Title: Tmem30b (Cell cycle control protein), Rattus norvegicus

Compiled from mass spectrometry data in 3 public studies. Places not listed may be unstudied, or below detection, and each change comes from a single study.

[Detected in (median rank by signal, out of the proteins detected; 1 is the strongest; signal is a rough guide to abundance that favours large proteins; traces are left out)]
- prostate — no. 2100 of 3900 (1 study)
- bone marrow mesenchymal stromal cells — no. 3100 of 7300 (1 study)
- submandibular gland — no. 2600 of 4700 (1 study)